GDI1, Rab GDP dissociation inhibitor alpha in Canis lupus

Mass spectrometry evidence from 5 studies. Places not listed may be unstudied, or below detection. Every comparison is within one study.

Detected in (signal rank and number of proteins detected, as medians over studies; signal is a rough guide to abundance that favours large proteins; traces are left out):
* endothelial colony-forming cells | #510 of 7200 (1 study)
* mammary tumor | #330 of 2000 (1 study)
* cerebrospinal fluid | #350 of 1000 (1 study)

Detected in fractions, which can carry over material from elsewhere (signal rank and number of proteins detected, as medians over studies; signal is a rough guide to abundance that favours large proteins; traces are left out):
* distal colon, mucus | #250 of 3600 (1 study)
* jejunum, mucus | #260 of 3500 (1 study)
* ileum, mucus | #250 of 3100 (1 study)
* proximal colon, mucus | #260 of 3200 (1 study)
* cecum, mucus | #260 of 2700 (1 study)
* duodenum, mucus | #300 of 3300 (1 study)
* cerebrospinal fluid, extracellular vesicles | #220 of 1300 (1 study)

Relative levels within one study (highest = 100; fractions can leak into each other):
* fractions of cerebrospinal fluid: extracellular vesicles 100, depleted of abundant proteins 25, whole 24, SEC fraction 4 9, down to SEC fraction 5 4

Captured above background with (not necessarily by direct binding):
* streptavidin pull-downs of APEX2 proximity-labelled proteins from MDCK-II cells | Pals1-APEX2-EGFP (0 min) vs NES-APEX2 control | 2× (n=4)

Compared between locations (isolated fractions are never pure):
* pooled cerebrospinal fluid from dogs | SEC fraction 3 (EV-enriched) vs intact CSF | 3.6× higher (n=3)
* pooled cerebrospinal fluid from dogs | SEC fraction 3 vs SEC fraction 4 | 6.6× higher (n=3)
* pooled cerebrospinal fluid from dogs | SEC fraction 3 vs SEC fraction 5 | 22× higher (n=3)